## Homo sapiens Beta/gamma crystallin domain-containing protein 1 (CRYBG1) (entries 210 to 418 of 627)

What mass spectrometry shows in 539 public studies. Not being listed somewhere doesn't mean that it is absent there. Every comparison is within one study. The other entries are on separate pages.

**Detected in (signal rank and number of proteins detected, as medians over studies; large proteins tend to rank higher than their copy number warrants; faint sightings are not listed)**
* skeletal muscle fibers: #1500 of 2400 (1 study)
* bone marrow stromal stem cells: #1800 of 3700 (1 study)
* naive T cells: #2200 of 5400 (1 study)
* iPSC-derived retinal pigment epithelium: #2700 of 7600 (1 study)
* dermal microvascular endothelial cells: #2500 of 6500 (1 study)
* fibroblasts: #2600 of 7000 (4 studies, 700 to 3000)
* neutrophils: #1700 of 3000 (5 studies, 1100 to 2800)
* mature monocyte-derived dendritic cells (Homo sapiens with human herpesvirus 2): #1900 of 3800 (1 study)
* kidney cortex: #2500 of 6200 (1 study)
* PL-21 cells: #2400 of 5700 (1 study)
* colorectal tumor: #2800 of 8000 (2 studies, 2700 to 2900)
* OECM-1 cells: #2600 of 6700 (1 study)
* iPSC-derived microglia: #2100 of 4300 (2 studies, 1400 to 2800)
* placental villi: #1800 of 3200 (1 study)
* prostate cancer cells: #2700 of 7100 (3 studies, 1200 to 2700)
* monocyte-derived mature dendritic cells (Homo sapiens with Human alphaherpesvirus 1): #2000 of 3900 (1 study)
* blood neutrophils: #2000 of 4000 (7 studies, 1000 to 2700)
* amniotic fluid cells: #1700 of 2700 (1 study)
* embryonic stem cells: #2700 of 6900 (3 studies, 2600 to 3600)
* monocyte-derived mature dendritic cells: #2000 of 3900 (1 study)
* pancreatic cancer cell lines: #2000 of 3500 (1 study)
* mature monocyte-derived dendritic cells (Homo sapiens with human herpesvirus 1): #2000 of 3800 (1 study)
* A375 cells: #2600 of 6000 (9 studies, middle half 1700 to 2800)
* KM12C cells: #2800 of 6800 (1 study)
* monocyte-derived mature dendritic cells (Homo sapiens with Human alphaherpesvirus 2): #2100 of 3900 (1 study)
* skin tumor: #2700 of 6500 (1 study)
* 22Rv1 cells: #2100 of 3900 (2 studies, 1400 to 2800)
* iPSC-derived endothelial cells: #2800 of 6700 (1 study)
* jejunal enteroids: #2800 of 6700 (1 study)
* AML cells: #2600 of 5700 (3 studies, 1300 to 2900)
* SQ20B cells: #2000 of 3200 (1 study)
* RC-K8 cells: #3100 of 7800 (1 study)
* cancer cell lines: #2800 of 6600 (1 study)
* patient-derived tumoroids: #2800 of 6600 (1 study)
* THP-1 cells: #2800 of 6300 (4 studies, 1800 to 4400)
* prostate cancer organoids: #3000 of 7100 (1 study)
* pancreas: #2800 of 6200 (1 study)
* TT cells: #3200 of 8100 (1 study)
* liver: #2800 of 6100 (3 studies, 1200 to 4400)
* AML blasts: #2700 of 5800 (2 studies)
* induced pluripotent stem cells: #3100 of 7300 (6 studies, 1200 to 5700)
* SK-MEL-28 cells: #3700 of 11000 (1 study)
* pancreatic tumor: #3300 of 8200 (2 studies, 2900 to 3700)
* tumor pericytes: #2700 of 5600 (1 study)
* colon mucosa: #2500 of 4900 (1 study)
* HSMM-C3 cells: #2300 of 4100 (1 study)
* intestinal epithelial cell monolayers: #2700 of 5500 (1 study)
* tonsil: #2600 of 5000 (1 study)
* THP-1 macrophages: #2700 of 5500 (3 studies, 380 to 4400)
* low-density neutrophils: #2100 of 3200 (1 study)
* SK-MEL-147 cells: #3300 of 8000 (1 study)
* kidney tubules: #2600 of 5000 (1 study)
* iPSC-derived macrophages: #3100 of 7200 (2 studies, 2800 to 3500)
* melanoma: #3200 of 7300 (1 study)
* olfactory neuroepithelial cells: #2000 of 2900 (1 study)
* granulosa cells: #2700 of 5200 (2 studies, 2000 to 3300)
* kidney tubulointerstitium: #3100 of 6800 (1 study)
* regulatory T cells: #2100 of 3100 (1 study)
* pancreatic islets: #2600 of 4700 (1 study)
* SNU-387 cells: #3000 of 6300 (2 studies, 2700 to 3300)
* placenta barrier model: #3200 of 7000 (1 study)
* dental pulp stem cells: #2500 of 4400 (1 study)
* KARPAS-45 cells: #2200 of 3400 (1 study)
* retinal pigment epithelium: #3200 of 7100 (1 study)
* colon: #2600 of 4400 (5 studies, 1100 to 3000)
* PC-3 cells: #3300 of 7200 (6 studies, 1900 to 4400)
* OCI-AML2 cells: #2800 of 5200 (2 studies, 2500 to 3100)
* HepG2 cells: #3400 of 7800 (12 studies, middle half 3100 to 4100)
* PSN1 cells: #3700 of 8900 (1 study)
* HFFF-TERT fibroblasts (Homo sapiens with Human betaherpesvirus 5): #3300 of 7000 (2 studies, 1900 to 4600)
* gingival fibroblasts (Homo sapiens with Human alphaherpesvirus 1): #2800 of 5200 (1 study)
* aortic endothelial cells: #2400 of 3700 (1 study)
* KG-1 cells: #3100 of 6000 (1 study)
* SiHa cells (Homo sapiens with Human papillomavirus type 16): #2500 of 3900 (1 study)
* SIG-M5 cells: #3100 of 5800 (1 study)
* proximal tubular epithelial cells: #3200 of 6400 (1 study)
* NB4 cells: #3100 of 6000 (1 study)
* peripheral blood leukemia cells: #3000 of 5600 (1 study)
* Hep3B2.1-7 cells: #3300 of 6600 (1 study)
* metastatic pancreatic ductal adenocarcinoma tumor: #3400 of 7000 (1 study)
* H1299 cells: #3500 of 7500 (2 studies, 2200 to 4800)
* 2-cell embryo: #3200 of 6100 (1 study)
* kidney: #3300 of 6400 (1 study)
* ovarian tumor: #3400 of 6800 (2 studies, 2700 to 4100)
* liver metastasis: #3500 of 7000 (1 study)
* jejunal enterocytes: #3300 of 6200 (1 study)
* nasal epithelium ALI culture (Homo sapiens with Severe acute respiratory syndrome coronavirus 2): #2700 of 4300 (1 study)
* urothelial tumor cells: #2600 of 3700 (1 study)
* bile duct: #2900 of 4600 (1 study)
* tumor: #3300 of 6200 (1 study)
* HCC1937 cells: #2700 of 4100 (1 study)
* Huh7 cells: #4100 of 9500 (2 studies, 3600 to 4700)
* Burkitt lymphoma tumor: #3000 of 4900 (1 study)
* nasal epithelium ALI culture: #2800 of 4300 (1 study)
* sperm: #3500 of 6800 (2 studies, 1800 to 5200)
* cultured adipocytes: #3300 of 6000 (1 study)
* HCCLM3 cells: #3300 of 5800 (1 study)
* MDA-MB-415 cells: #2700 of 4000 (1 study)
* choroid plexus organoids: #3400 of 6300 (1 study)
* MRC-5 cells: #3000 of 4700 (2 studies, 2100 to 3900)
* RD cells: #3800 of 7700 (2 studies, 3500 to 4200)
* MIA PaCa-2 cells: #3600 of 6700 (2 studies, 1500 to 5700)
* jejunal mucosa: #3600 of 6400 (1 study)
* fibroblasts (Homo sapiens with Human betaherpesvirus 5): #3700 of 6900 (1 study)
* pancreatic cancer cells: #3500 of 6300 (1 study)
* embryoid bodies: #3800 of 7200 (1 study)
* HCT-15 cells: #3400 of 5900 (2 studies, 2900 to 3900)
* germinal vesicle oocytes: #3500 of 6000 (1 study)
* COR-L24 cells: #4200 of 8500 (1 study)
* AC16 cells (Homo sapiens with Severe acute respiratory syndrome coronavirus 2): #3000 of 4400 (1 study)
* JJN-3 cells: #4200 of 8400 (1 study)
* breast: #3800 of 6600 (2 studies, 2900 to 4700)
* HCT116 cells: #3900 of 7000 (14 studies, middle half 3700 to 4500)
* vertebra bone marrow: #3500 of 5400 (1 study)
* SK-MEL-2 cells: #3900 of 6600 (1 study)
* cardiac organoids: #3900 of 6600 (1 study)
* DAOY cells: #3700 of 5900 (2 studies, 2600 to 4800)
* liver sinusoidal endothelial cells: #4000 of 6800 (1 study)
* cancer-associated fibroblasts: #3900 of 6400 (1 study)
* HUVEC: #4200 of 7700 (2 studies, 4200 to 4300)
* MOLT-4 cells: #3400 of 5000 (1 study)
* astrocytes: #3600 of 5600 (1 study)
* mobilized peripheral blood CD34+ cells: #4600 of 8300 (1 study)
* SW480 cells: #4400 of 7400 (2 studies, 3200 to 5500)
* astrocytes (Homo sapiens with Severe acute respiratory syndrome coronavirus 2): #3800 of 5600 (1 study)
* astrocytes (Homo sapiens with Human immunodeficiency virus 1 with Severe acute respiratory syndrome coronavirus 2): #3800 of 5600 (1 study)
* cholangiocytes: #4400 of 7500 (1 study)
* MRC-5 cells (Homo sapiens with Simian adenovirus Y25 with Severe acute respiratory syndrome coronavirus 2): #4000 of 5900 (1 study)
* PLB-985 cells: #4000 of 5900 (1 study)
* A375R cells: #3900 of 5600 (1 study)
* SW620 cells: #4300 of 6800 (1 study)
* K562 cells: #4700 of 7900 (2 studies, 4500 to 4800)
* kidney tubular epithelial cells: #5000 of 9200 (1 study)
* TEX cells: #4300 of 6800 (1 study)
* exocrine pancreas parenchyma: #4000 of 5900 (1 study)
* THP-1 macrophages (Homo sapiens with Vaccinia virus): #4500 of 7200 (1 study)
* testis: #4000 of 5700 (1 study)
* umbilical vein endothelial cells: #4300 of 6500 (1 study)
* microglia: #4600 of 7200 (1 study)
* VL-17A cells: #4300 of 6100 (1 study)
* blood outgrowth endothelial cells: #5000 of 8300 (1 study)
* synovial membrane: #4600 of 7000 (1 study)
* valve interstitial cells: #4800 of 7600 (1 study)
* LPS141 cells: #4500 of 6600 (1 study)
* cultured cancer cells: #5100 of 8300 (1 study)
* WM239A cells: #4800 of 7200 (1 study)
* LP-1 cells: #5200 of 8100 (1 study)
* leukemic stem/progenitor cells: #5200 of 7800 (1 study)
* mammary xenograft tumor (Homo sapiens with Mus musculus): #5400 of 8100 (1 study)
* IMR-90 cells: #5600 of 8100 (1 study)
* cardiac endothelial cells: #5700 of 8400 (1 study)
* SEM cells: #5600 of 8100 (1 study)

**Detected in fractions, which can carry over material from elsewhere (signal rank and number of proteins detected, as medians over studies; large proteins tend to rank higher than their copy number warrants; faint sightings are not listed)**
* keratinocytes, integrin adhesion complexes: #100 of 1500 (1 study)
* fibroblasts, cytosol: #240 of 6100 (1 study)
* fibroblasts, cytosol (Homo sapiens with Murine respirovirus): #260 of 5900 (1 study)
* fibroblasts, organelles (Homo sapiens with Murine respirovirus): #400 of 6700 (1 study)
* fibroblasts, organelles: #420 of 6700 (1 study)
* retinal pigment epithelium, mitochondria-enriched fraction: #450 of 4100 (1 study)
* fibroblasts, nucleus: #650 of 6600 (1 study)
* fibroblasts, nucleus (Homo sapiens with Murine respirovirus): #680 of 6600 (1 study)
* iPSC-derived cardiac fibroblast matrix, decellularized extracellular matrix: #910 of 5700 (1 study)
* Jurkat cells, extracellular vesicles: #790 of 3600 (1 study)
* PNT2 cells, membranes: #820 of 3000 (1 study)

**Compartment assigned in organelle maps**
* nucleus: NCI-H1975 cells, NCI-H2009 cells, SGBS preadipocytes, CFBE41o- cells

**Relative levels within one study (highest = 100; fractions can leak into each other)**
* upper aerodigestive tract cancer cell lines 100, esophagus cancer cell lines 68, breast cancer cell lines 60, kidney cancer cell lines 57, down to soft tissue cancer cell lines 10
* HCC1954 cells 100, HCC1937 cells 90, HCC70 cells 78, SK-BR-3 cells 77, down to HCC1187 cells 30
* HCC38 cells 100, BT-20 cells 89, HCC1419 cells 75, SUM149PT cells 71, down to CAL-51 cells 30
* MDA-MB-468 cells 100, HCC1937 cells 53, HCC2157 cells 51, MDA-MB-453 cells 48, down to BT-549 cells 29
* foreskin fibroblasts 100, induced pluripotent stem cells 79, embryoid bodies 22
* HT-29 cells 100, induced pluripotent stem cells 24, RKO cells 4
* foreskin fibroblasts 100, embryonic stem cells 79, embryoid bodies 43
* MM1 cells 100, MM6 cells 89, ML-2 cells 72, Mono-Mac-6 cells 72, down to ME-1 cells 1
* A3 cells 100, KARPAS-45 cells 76, Jurkat cells 60, CCRF-SB cells 58, down to SUP-B15 cells 10
* SU.86.86 cells 100, KYSE-270 cells 25, TT cells 6, COR-L24 cells 4
* PNT2 cells membranes 100, SK-BR-3 cells membranes 35
* CAL-33 cells 100, Jurkat cells 27, SK-N-AS cells 17, HEK293T cells 8
* HLF cells 100, HLE cells 98, SNU-387 cells 67, Hep3B cells 37, down to HuH-6 cells 5
* NCI-H1975 cells 100, A431 cells 66, Jurkat cells 63, MCF7 cells 26, down to SK-MEL-147 cells 16
* PANC-1 cells 100, AsPC-1 cells 71, SW1990 cells 44, Panc 10.05 cells 33, down to HPAC cells 11
* GAMG cells 100, Jurkat cells 97, MCF7 cells 11, K562 cells 5, down to HEK293 cells 1
* HLF cells 100, HLE cells 99, SNU-387 cells 68, Hep3B cells 38, down to PH5CM-LTb1 cells 1
* NCI-H1975 cells culture medium 100, NCI-H1437 cells culture medium 27
* NOMO-1 cells 100, K562 cells 58, MOLM-16 cells 30
* MCF10A cells 100, MDA-MB-231 cells 14, BT-549 cells 3

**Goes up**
* nsp15 H235A EndoU mutant vs wild-type SARS-CoV-2 (72 h), in human stem cell-derived lung alveolar type II epithelial cells: 1.8-fold (n=3)
* osteogenic induction for 14 days vs growth medium (day 0), mock control cells, in human ASC/TERT1 adipose-derived mesenchymal stem cells carrying an empty vector: 2-fold (n=3)
* osteogenic induction for 14 days vs growth medium (day 0), control shRNA cells, in human ASC/TERT1 adipose-derived mesenchymal stem cells carrying a control shRNA vector: 1.5-fold (n=3)
* EBV infection (7 days) vs uninfected, in primary B cells isolated from human peripheral blood and cultured: 1.6-fold (n=3)
* interferon gamma vs untreated, in cultured human brain endothelial cells: 1.9-fold (n=3)
* colorectal cancer tumor vs adjacent normal tissue, in colon tissue from colorectal cancer patients: 1.6-fold (n=45)
* rosiglitazone vs solvent control, in adipocytes differentiated in culture from stromal vascular fraction cells of human subcutaneous adipose tissue: 3.1-fold (n=7)
* TGFB1 (10 ng/mL, 48 h) vs untreated, in human HCCLM3 hepatocellular carcinoma cells: 1.6-fold (n=3)
* BRG1 knockout after 8 months vs early time point, in human HCT116 colorectal cancer cells: 3-fold (n=2)
* cycloheximide (100 µg/ml, 24 h) vs DMSO, in human HEK293 cells: 1.3-fold (n=3)
* CC-885 (1 µM, 24 h) vs DMSO, in human HEK293 cells: 1.3-fold (n=3)
* ATP5F1B knockout vs wild type, in human HEK293 cells: quantified only in ATP5F1B KO (n=3)
* SDHA knockout vs control, in human HEK293 cells: 2.8-fold (n=3)
* hypoxia (1% O2, 1 week) vs normoxia (21% O2), in human HEK293 wild-type cells: 1.6-fold (n=3)
* replicative senescent vs proliferative, in NP-40-insoluble fraction of human IMR90 lung fibroblasts: 1.8-fold (n=4)
* replicative senescent vs proliferative, both ATP-supplemented, in NP-40-insoluble fraction of human IMR90 lung fibroblasts: 1.8-fold (n=4)
* replicative senescent vs proliferative, in NP-40-soluble fraction of human IMR90 lung fibroblasts: 2.3-fold (n=4)
* replicative senescent vs proliferative, both ATP-supplemented, in NP-40-soluble fraction of human IMR90 lung fibroblasts: 2.1-fold (n=4)
* replicative senescent vs proliferative, in total lysate of human IMR90 lung fibroblasts: 2.2-fold (n=4)
* replicative senescent vs proliferative cells, in human IMR90 lung fibroblasts: 2.5-fold (n=4)
* replicative senescence vs proliferative cells, in human IMR90 lung fibroblasts: 2-fold (n=4)
* replicative senescence vs proliferative, in human IMR90 lung fibroblasts: 2-fold (n=4)
* replicative senescence vs proliferative, both treated with 8 uM Bortezomib for 4 h, in human IMR90 lung fibroblasts: 1.9-fold (n=4)
* passage 0 vs day 17 of differentiation, in human induced pluripotent stem cells differentiated into keratinocytes in culture: 3.2-fold (n=5)
* IFNγ plus LPS (48 h) vs untreated, in macrophages differentiated from human induced pluripotent stem cells: 2.3-fold (n=3)